**ARMC6 Armadillo repeat-containing protein 6 in Homo sapiens (entries 1 to 206 of 619)**

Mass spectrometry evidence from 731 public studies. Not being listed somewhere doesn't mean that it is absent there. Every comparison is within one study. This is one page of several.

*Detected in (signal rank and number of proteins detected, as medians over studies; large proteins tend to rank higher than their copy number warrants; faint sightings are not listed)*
  high-grade glioma; #640 of 4600 (1 study)
  MFM223 and MDA-MB-231 cells; #820 of 6900 (1 study)
  U1 cells (Homo sapiens with Human immunodeficiency virus 1); #920 of 6400 (1 study)
  LM2 cells; #990 of 7400 (1 study)
  osteosarcoma cells; #980 of 7100 (1 study)
  1321N1 cells; #1300 of 11000 (1 study)
  SK-MEL-28 cells; #1300 of 11000 (1 study)
  OCI-Ly1 cells; #1200 of 7900 (1 study)
  JJN-3 cells; #1200 of 8400 (1 study)
  giant cell tumor of bone cells; #1200 of 7000 (1 study)
  embryoid bodies; #1300 of 7200 (1 study)
  MD55A3 cells; #1400 of 7700 (1 study)
  Kasumi-1 cells; #1100 of 4500 (3 studies, 1000 to 1300)
  PLB-985 cells; #1200 of 5900 (1 study)
  HL-60 cells; #1200 of 5500 (4 studies, 1100 to 1700)
  EOL-1 cells; #1300 of 5900 (1 study)
  KM12L4a cells; #1300 of 5600 (1 study)
  Panc 10.05 cells; #1300 of 5500 (1 study)
  MDA-MB-231-LM2 cells; #1300 of 5600 (1 study)
  SKM-1 cells; #1300 of 6000 (1 study)
  Merkel cell carcinoma xenograft tumor (Homo sapiens with Mus musculus); #1800 of 11000 (1 study)
  MEL202 R625G-DEG cells; #1500 of 7900 (1 study)
  RC-K8 cells; #1500 of 7800 (1 study)
  SET-2 cells; #1300 of 5900 (1 study)
  KG-1 cells; #1400 of 6000 (1 study)
  QBI-293 cells; #1500 of 7000 (1 study)
  WM239A cells; #1500 of 7200 (1 study)
  U937 cells; #1300 of 5400 (6 studies, 56 to 2500)
  HD-MB03 cells; #1200 of 4300 (2 studies, 910 to 1500)
  KG-1a cells; #1400 of 6000 (1 study)
  Flp-In T-REx 293 cells; #1700 of 8300 (1 study)
  LUHMES cells; #1300 of 4700 (2 studies, 1100 to 1400)
  OCI-AML5 cells; #1400 of 5900 (1 study)
  induced pluripotent stem cells; #1600 of 7500 (16 studies, middle half 1400 to 2200)
  Mono-Mac-6 cells; #1500 of 6000 (1 study)
  1BR3-hTERT cells; #1600 of 7400 (1 study)
  stem cell-derived cerebral organoids; #1400 of 5600 (1 study)
  H9 embryonic stem cells; #1300 of 4600 (1 study)
  K029A cells; #1600 of 6600 (1 study)
  sperm; #1100 of 3300 (8 studies, middle half 1100 to 1400)
  SNU-C5 cells (Homo sapiens with Escherichia coli); #1800 of 9100 (1 study)
  osteoblasts; #1600 of 7100 (1 study)
  NB4 cells; #1500 of 6000 (1 study)
  MV4-11 cells; #1600 of 6300 (6 studies, 1100 to 2400)
  TEX cells; #1600 of 6800 (1 study)
  MDA-MB-468 cells; #1600 of 6200 (4 studies, 1400 to 2100)
  imBMEP-A cells; #1200 of 3500 (1 study)
  SNU-C5 cells; #1800 of 8000 (1 study)
  NB1 cells; #1900 of 8300 (2 studies, 1200 to 2500)
  NALM-6 cells; #1900 of 8100 (1 study)
  SD-1 cells; #1600 of 5700 (1 study)
  MDA-MB-231 cells; #1500 of 5000 (28 studies, middle half 1200 to 1900)
  SU-DIPGXIII cells; #1100 of 2600 (1 study)
  Huh7 cells (Homo sapiens with MERS coronavirus); #1700 of 6900 (1 study)
  LP-1 cells; #1900 of 8100 (1 study)
  293T cells (Homo sapiens with Severe acute respiratory syndrome coronavirus 2); #1800 of 7600 (1 study)
  293T cells; #1900 of 7600 (1 study)
  NCI-H660 cells; #2100 of 9500 (1 study)
  Mast97 cells; #2000 of 8700 (1 study)
  triple-negative breast cancer cells; #1000 of 2300 (1 study)
  NLF cells; #1300 of 3600 (1 study)
  MOLT-4 cells; #1600 of 5600 (2 studies, 1400 to 1800)
  NCI-H1975 cells; #1900 of 7900 (1 study)
  pluripotent stem cells; #1700 of 5600 (1 study)
  differentiated neural progenitor cells; #1700 of 5900 (1 study)
  BT-20 cells; #2000 of 8100 (1 study)
  SK-N-BE(2) cells (Homo sapiens with Human alphaherpesvirus 3); #1700 of 5600 (1 study)
  GSC456 glioblastoma stem cells; #1900 of 7000 (1 study)
  ME-1 cells; #1700 of 5800 (1 study)
  BT-549 cells; #1700 of 5900 (4 studies, 1400 to 2100)
  MAST109 cells; #2100 of 8700 (1 study)
  bone marrow mesenchymal stem cells; #1700 of 5500 (2 studies, 1500 to 1800)
  PL-21 cells; #1700 of 5700 (1 study)
  SW1990 cells; #1900 of 7000 (1 study)
  ML-2 cells; #1700 of 5800 (1 study)
  MM6 cells; #1700 of 5900 (1 study)
  UT-7 cells; #1700 of 5900 (1 study)
  92-1 cells; #1200 of 2900 (1 study)
  Huh7 cells; #2000 of 7500 (8 studies, middle half 1700 to 2200)
  A375 cells; #1800 of 6000 (12 studies, middle half 1500 to 2400)
  cancer cell lines; #1900 of 6900 (2 studies, 1500 to 2400)
  telencephalic organoids; #1800 of 5900 (1 study)
  iPSC-derived neuronal cells; #2100 of 7600 (1 study)
  fibroblasts (Homo sapiens with human cytomegalovirus); #1900 of 6600 (1 study)
  MelJuSo cells; #1900 of 6700 (1 study)
  BLM cells; #2100 of 7700 (1 study)
  colorectal cancer organoids; #1900 of 6200 (1 study)
  NCI-H929 cells; #2200 of 8500 (1 study)
  OVCAR-8 cells; #1900 of 6000 (3 studies, 1600 to 2500)
  SaOS-2 cells; #2100 of 7000 (1 study)
  Ewing sarcoma cells; #2100 of 7300 (1 study)
  MCF7 and T47D cells; #2100 of 7400 (1 study)
  blood platelets; #1500 of 3700 (2 studies, 890 to 2100)
  DAOY cells; #1900 of 5900 (2 studies, 1700 to 2200)
  MOLM-13 cells; #1900 of 5800 (3 studies, 1600 to 2000)
  HEK293 cells; #2100 of 6800 (37 studies, middle half 1600 to 2500)
  KCNR cells; #2400 of 8700 (1 study)
  blood; #1500 of 3400 (1 study)
  UM-UC-3 cells; #1600 of 4100 (2 studies, 1500 to 1800)
  endothelial colony forming cells; #2300 of 8300 (1 study)
  lymphoma cell lines; #2400 of 9100 (1 study)
  Jurkat cells; #2000 of 6300 (16 studies, middle half 1700 to 2300)
  A673 cells; #2000 of 5900 (2 studies, 1400 to 2500)
  MNT-1 cells; #2000 of 5800 (2 studies, 1100 to 2900)
  RS4;11 cells; #2000 of 5800 (1 study)
  SK-MEL-147 cells; #2300 of 8000 (1 study)
  OCI-AML2 cells; #1900 of 5200 (2 studies, 1700 to 2100)
  THP-1 cells; #2000 of 5900 (12 studies, middle half 1800 to 2200)
  luminal progenitor cells; #2000 of 5800 (1 study)
  iPS cells; #2200 of 7100 (2 studies, 1900 to 2600)
  foreskin fibroblasts; #2200 of 7200 (1 study)
  OPM-2 cells; #2400 of 8100 (1 study)
  Hep3B2.1-7 cells; #2200 of 6600 (1 study)
  prostate cancer cells; #2000 of 5800 (2 studies, 830 to 3200)
  SK-N-BE(2) cells; #2200 of 6600 (2 studies, 1900 to 2400)
  GP2d cells; #2100 of 6200 (1 study)
  SeAx cells; #1600 of 3500 (1 study)
  HEK293A cells; #1800 of 4400 (1 study)
  EGI-1 cells; #2100 of 5800 (1 study)
  mesangial cells; #2300 of 6800 (1 study)
  HEK293T cells; #2100 of 5700 (37 studies, middle half 1500 to 2300)
  143B cells; #1800 of 4500 (1 study)
  SEM cells; #2500 of 8100 (1 study)
  MIA PaCa-2 cells; #2200 of 6100 (9 studies, middle half 2000 to 2400)
  hTERT RPE-1 cells; #2400 of 7800 (2 studies, 1900 to 3000)
  SIG-M5 cells; #2100 of 5800 (1 study)
  A375R cells; #2100 of 5600 (1 study)
  DLD-1 cells; #2100 of 5600 (6 studies, 1400 to 2800)
  UPMD2 cells; #1600 of 3200 (1 study)
  IMR-90 cells; #2400 of 7500 (1 study)
  A2780 cells; #2400 of 7300 (3 studies, 2400 to 3400)
  B-ALL cells; #1200 of 1800 (1 study)
  Flp-In 293 cells; #2500 of 7700 (1 study)
  MO3.13 cells; #1600 of 3200 (1 study)
  diffuse intrinsic pontine glioma cells; #1400 of 2600 (1 study)
  OCI-AML3 cells; #1900 of 4300 (3 studies, 1600 to 2300)
  NT2-D1 cells; #2000 of 4800 (1 study)
  frontal lobe; #1500 of 2900 (1 study)
  HPAC cells; #2200 of 6100 (1 study)
  OECM-1 cells; #2400 of 6700 (1 study)
  OV81.2 cells; #2400 of 7200 (1 study)
  HMy2.C1R cells; #2500 of 7700 (1 study)
  K562 cells; #2300 of 6100 (21 studies, middle half 1900 to 2600)
  kidney tubular epithelial cells; #2800 of 9200 (1 study)
  RKO cells; #2200 of 5900 (7 studies, 1300 to 3200)
  MCF-7 cells; #2300 of 6500 (18 studies, middle half 2200 to 2800)
  A549 cells (Homo sapiens with Simian adenovirus Y25 with Severe acute respiratory syndrome coronavirus 2); #2300 of 6400 (1 study)
  SW480 cells; #2500 of 7400 (6 studies, 2000 to 4000)
  iPSC-derived neural cells; #2700 of 8300 (1 study)
  Calu-3 cells (Homo sapiens with Severe acute respiratory syndrome coronavirus 2); #2500 of 7400 (3 studies, 2100 to 2800)
  MM.1S cells; #2300 of 5900 (7 studies, 1300 to 2800)
  NCI-H1568 cells; #2500 of 7200 (1 study)
  U251 cells; #2400 of 6600 (2 studies, 2200 to 2600)
  HAP1 cells; #2500 of 7000 (12 studies, middle half 1900 to 3400)
  iPSC-derived cardiac cells; #2500 of 6800 (1 study)
  SK-MEL-2 cells; #2400 of 6600 (1 study)
  Huh7 cells (Homo sapiens with SARS coronavirus); #2400 of 6500 (1 study)
  BE(2)-C cells; #2200 of 5400 (2 studies, 2000 to 2400)
  RD cells; #2700 of 7700 (2 studies, 2100 to 3200)
  leukemic stem/progenitor cells; #2700 of 7800 (1 study)
  stem cell-derived islets; #2100 of 4700 (1 study)
  SW620 cells; #2500 of 6700 (4 studies, 2100 to 3000)
  iPSC-derived myoblasts; #2300 of 5700 (1 study)
  HFFF2 cells (Homo sapiens with Human betaherpesvirus 5); #2500 of 6800 (1 study)
  H460 cells; #2500 of 6500 (1 study)
  MCF10A cells; #2600 of 7300 (4 studies, 1900 to 3400)
  VL-17A cells; #2400 of 6100 (1 study)
  trophectoderm-like cells; #2800 of 8600 (1 study)
  RD cells (Homo sapiens with Enterovirus A71); #1600 of 2600 (1 study)
  LS180 cells; #3200 of 11000 (1 study)
  substantia nigra; #2200 of 5000 (2 studies, 700 to 3700)
  PC-3 cells; #2600 of 7200 (6 studies, 2300 to 3800)
  cancer-associated fibroblasts; #2500 of 6400 (1 study)
  T cells; #2000 of 4400 (1 study)
  mesenchymal stem cells; #2600 of 6900 (2 studies, 2500 to 2600)
  HEL92.1.7 cells; #2400 of 5800 (1 study)
  mobilized peripheral blood CD34+ cells; #2800 of 8300 (1 study)
  lentoid bodies; #2900 of 8700 (1 study)
  H4 cells; #2200 of 5100 (1 study)
  KM12C cells; #2600 of 6800 (1 study)
  HFFF-TERT fibroblasts; #2600 of 6900 (2 studies, 2400 to 2800)
  HFFF-TERT fibroblasts (Homo sapiens with Human betaherpesvirus 5); #2700 of 7800 (1 study)
  SUM159PT cells; #2300 of 5600 (5 studies, 1500 to 3200)
  ChiPS4 cells; #1900 of 3900 (1 study)
  SCC13 cells; #2100 of 4400 (1 study)
  Panc-1 cells; #2500 of 6600 (5 studies, 1400 to 2800)
  SK-N-BE(2)-C cells; #2200 of 4700 (1 study)
  prostate tumor orthograft (Homo sapiens with Mus musculus); #1600 of 2700 (1 study)
  Ramos cells; #2300 of 5500 (4 studies, 1800 to 2600)
  Calu-3 cells; #2700 of 7400 (2 studies, 1900 to 3500)
  HFFF-TERT fibroblasts (Homo sapiens with Vaccinia virus); #2600 of 6900 (2 studies, 2400 to 2800)
  induced neurons; #2700 of 7600 (3 studies, 2700 to 3400)
  HEK293T cells (Homo sapiens with Severe acute respiratory syndrome coronavirus 2); #2300 of 5200 (1 study)
  U-87 MG cells; #2800 of 7900 (2 studies, 1900 to 3700)
  WPMY-1 cells; #1800 of 3100 (1 study)
  LM3 cells; #2300 of 5300 (1 study)
  SUP-T1 cells; #1600 of 2700 (2 studies, 1500 to 1800)
  EA.hy926 cells; #2800 of 7900 (2 studies, 2600 to 3000)
  KBM-7 cells; #2800 of 7500 (1 study)
  testis; #2400 of 5700 (1 study)
  A431 cells; #2800 of 8000 (2 studies, 2500 to 3200)
  HEK293 Flp-In cells; #2900 of 8400 (1 study)
  Huh7 cells (Homo sapiens with Severe acute respiratory syndrome coronavirus 2); #2500 of 5900 (2 studies, 2400 to 2600)
  dermal microvascular endothelial cells; #2600 of 6700 (2 studies)
  HUVEC-CS cells; #2500 of 5900 (1 study)
  HepG2 cells; #2700 of 7200 (15 studies, middle half 2400 to 3500)